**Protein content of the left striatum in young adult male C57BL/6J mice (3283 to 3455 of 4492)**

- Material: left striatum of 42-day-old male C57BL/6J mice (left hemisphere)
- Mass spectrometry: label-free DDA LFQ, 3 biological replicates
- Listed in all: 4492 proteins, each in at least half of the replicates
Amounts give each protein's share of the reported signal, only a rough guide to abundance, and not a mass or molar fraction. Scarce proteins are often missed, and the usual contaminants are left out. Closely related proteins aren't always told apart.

Cavin1 [O54724]: 11 ppm; Pcyox1l [Q8C7K6]: 11 ppm; Atxn2 [O70305]: 11 ppm; Endog [O08600]: 11 ppm; Tmsb15b1 [A2AF33]: 11 ppm; Tbl1x [Q9QXE7]: 11 ppm; Spock2 [Q9ER58]: 11 ppm; Luc7l3 [Q5SUF2]: 11 ppm; Eml2 [Q7TNG5]: 11 ppm; Dhx36 [Q8VHK9]: 11 ppm; Gm45808 [A0A1B0GSH8]: 11 ppm; Fhit [O89106]: 11 ppm; Prr7 [Q3V0I2]: 11 ppm; Vps35l [Q8BWQ6]: 11 ppm; Usp47 [Q8BY87]: 11 ppm; Taf15 [Q3TLE4]: 11 ppm; Abcf3 [Q8K268]: 11 ppm; Vps18 [Q8R307]: 11 ppm; Fcsk [Q7TMC8]: 11 ppm; Hdac11 [Q91WA3]: 11 ppm; Ppp1r8 [Q8R3G1]: 11 ppm; Akap7 [O55074]: 11 ppm.
Slc27a1 [Q60714]: 11 ppm; Glyr1 [Q922P9]: 11 ppm; Brcc3 [P46737]: 11 ppm; Prom1 [O54990]: 11 ppm; Sart3 [Q9JLI8]: 11 ppm; Fgg [Q8VCM7]: 11 ppm; Mt1 [P02802]: 11 ppm, seen in 2 of 3; Wdr11 [Q8K1X1]: 11 ppm; Krit1 [Q6S5J6]: 11 ppm; Ttl [P38585]: 11 ppm; Abcb1a/Abcb1b [P21447]: 11 ppm; Pmm2 [Q9Z2M7]: 11 ppm; Mrpl53 [Q9D1H8]: 11 ppm; Stk38l [Q7TSE6]: 11 ppm; Ap3s1 [Q9DCR2]: 11 ppm; Usp10 [P52479]: 11 ppm; Wdr20 [Q3ULP2]: 11 ppm; Usp30 [Q3UN04]: 11 ppm; Scamp4 [Q9JKV5]: 11 ppm; Ralbp1 [Q62172]: 11 ppm; Preb [Q9WUQ2]: 11 ppm; Vps37c [Q8R105]: 11 ppm.
Fdxr [Q61578]: 11 ppm; Emc10 [Q3TAS6]: 11 ppm; Mterf2 [Q8BKY8]: 11 ppm; Scn8a [Q9WTU3]: 11 ppm; Lyplal1 [Q3UFF7]: 11 ppm; Cacng4 [Q9JJV4]: 11 ppm, seen in 2 of 3; H1-1 [P43275]: 11 ppm; Rab9a [Q9R0M6]: 11 ppm; Ano3 [A2AHL1]: 10 ppm; Ccdc85a [Q5SP85]: 10 ppm; Rtkn [Q8C6B2]: 10 ppm; Nrbp2 [Q91V36]: 10 ppm; Dgkq [Q6P5E8]: 10 ppm; Slc44a2 [Q8BY89]: 10 ppm; Fip1l1 [Q9D824]: 10 ppm; Map9 [Q3TRR0]: 10 ppm; Mrpl23 [O35972]: 10 ppm; Slc12a6 [Q6P6P5]: 10 ppm; Cbs [Q91WT9]: 10 ppm; Mrps25 [Q9D125]: 10 ppm; Prr36 [Q6NVE5]: 10 ppm; Mrpl40 [Q9Z2Q5]: 10 ppm.
Olfm2 [Q8BM13]: 10 ppm; Dcaf7 [P61963]: 10 ppm; Dnal1 [Q05A62]: 10 ppm; Coq6 [Q8R1S0]: 10 ppm; Rasa1 [Q91YX7]: 10 ppm; Sars2 [Q9JJL8]: 10 ppm; Galk2 [Q68FH4]: 10 ppm; Polr2i [P60898]: 10 ppm; Brinp1 [Q920P3]: 10 ppm; Prkag2 [Q91WG5]: 10 ppm; Pgap1 [Q3UUQ7]: 10 ppm; Itgb8 [Q0VBD0]: 10 ppm; Nat14 [Q8BVG8]: 10 ppm; Tns1 [E9Q0S6]: 10 ppm; Csdc2 [Q91YQ3]: 10 ppm; Rasgrf1 [P27671]: 10 ppm; Bad [Q61337]: 10 ppm; Anapc1 [P53995]: 10 ppm; Pex14 [Q9R0A0]: 10 ppm; Pcdh17 [Q5HZI5]: 10 ppm; Pdlim1 [O70400]: 10 ppm; Mybbp1a [Q7TPV4]: 10 ppm.
Dhx30 [Q99PU8]: 9.9 ppm; Ate1 [Q9Z2A5]: 9.9 ppm; Bltp3b [A2RSJ4]: 9.9 ppm; RtcA [Q9D7H3]: 9.9 ppm; Cbr4 [Q91VT4]: 9.9 ppm; Ric8a [Q3TIR3]: 9.9 ppm; Fto [Q8BGW1]: 9.9 ppm; Pex5 [O09012]: 9.9 ppm; Col4a1 [P02463]: 9.9 ppm; Dnajc10 [Q9DC23]: 9.9 ppm; Otulin [Q3UCV8]: 9.9 ppm; Gpt2 [Q8BGT5]: 9.9 ppm; Ahsg [P29699]: 9.9 ppm; Stxbp6 [Q8R3T5]: 9.9 ppm; Ntng1 [Q8R4G0]: 9.9 ppm; Snrpb/Snrpn [P27048]: 9.9 ppm; Ubfd1 [Q78JW9]: 9.8 ppm; Tbc1d10a [P58802]: 9.8 ppm; Cyp2d22 [Q9JKY7]: 9.8 ppm; Sdf2 [Q9DCT5]: 9.8 ppm; Mapk8 [Q91Y86]: 9.8 ppm; Mta1 [Q8K4B0]: 9.8 ppm.
Lgi3 [Q8K406]: 9.8 ppm; Bri3bp [Q8BXV2]: 9.8 ppm; Mios [Q8VE19]: 9.8 ppm; Prkaa1 [Q5EG47]: 9.8 ppm; Nup214 [Q80U93]: 9.8 ppm; Flrt3 [Q8BGT1]: 9.7 ppm; Lrtm2 [Q8BGX3]: 9.7 ppm; Rnf126 [Q91YL2]: 9.7 ppm; Nherf2 [Q9JHL1]: 9.7 ppm; Fbxo3 [Q9DC63]: 9.7 ppm; Cmtm5 [Q9D6G9]: 9.7 ppm; Tmed7 [E9Q7G1]: 9.7 ppm; Susd2 [Q9DBX3]: 9.7 ppm; Gbf1 [Q6DFZ1]: 9.7 ppm; Ppip5k1 [A2ARP1]: 9.7 ppm; Ccdc51 [Q3URS9]: 9.7 ppm; Nwd2 [Q6P5U7]: 9.7 ppm; Mrpl1 [Q99N96]: 9.7 ppm; Ears2 [Q9CXJ1]: 9.7 ppm; Rragc [Q99K70]: 9.6 ppm; Srrm1 [Q52KI8]: 9.6 ppm; Mars2 [Q499X9]: 9.6 ppm.
S100a16 [Q9D708]: 9.6 ppm; Arl6 [O88848]: 9.6 ppm; Gcat [O88986]: 9.6 ppm; Usp31 [E9Q6Y8]: 9.6 ppm; Zranb2 [Q9R020]: 9.6 ppm; Tango2 [P54797]: 9.6 ppm; Ciao2b [Q9D187]: 9.5 ppm; Tbrg4 [Q91YM4]: 9.5 ppm; Strip1 [Q8C079]: 9.5 ppm; Tinagl1 [Q99JR5]: 9.5 ppm; Mavs [Q8VCF0]: 9.5 ppm; Lrsam1 [Q80ZI6]: 9.5 ppm; Ankib1 [Q6ZPS6]: 9.5 ppm; Shfl [Q8CAK3]: 9.5 ppm; Crip1 [P63254]: 9.5 ppm; Iqgap2 [Q3UQ44]: 9.5 ppm; Gigyf2 [Q6Y7W8]: 9.4 ppm; Prelid3a [Q8VE85]: 9.4 ppm; Mrpl9 [Q99N94]: 9.4 ppm; Spock1 [Q62288]: 9.4 ppm; Ppil1 [Q9D0W5]: 9.4 ppm; Sfxn4 [Q925N1]: 9.4 ppm.
Pnma8b [G3X9N3]: 9.4 ppm; Adam10 [O35598]: 9.4 ppm; Aspscr1 [Q8VBT9]: 9.4 ppm; Syt17 [Q920M7]: 9.4 ppm; Spred1 [Q924S8]: 9.3 ppm; Prpf31 [Q8CCF0]: 9.3 ppm; Cmtr1 [Q9DBC3]: 9.3 ppm; Bcl2l1 [Q64373]: 9.3 ppm; Ap3b1 [Q9Z1T1]: 9.3 ppm; Nsun2 [Q1HFZ0]: 9.3 ppm; Rab3ip [Q68EF0]: 9.3 ppm; Slc25a20 [Q9Z2Z6]: 9.3 ppm; Ap3s2 [Q8BSZ2]: 9.3 ppm; Ubl7 [Q91W67]: 9.3 ppm; Rims3 [Q80U57]: 9.3 ppm; Ddx23 [D3Z0M9]: 9.2 ppm; Armcx3 [Q8BHS6]: 9.2 ppm; Sdf2l1 [Q9ESP1]: 9.2 ppm; Pdzd8 [B9EJ80]: 9.2 ppm.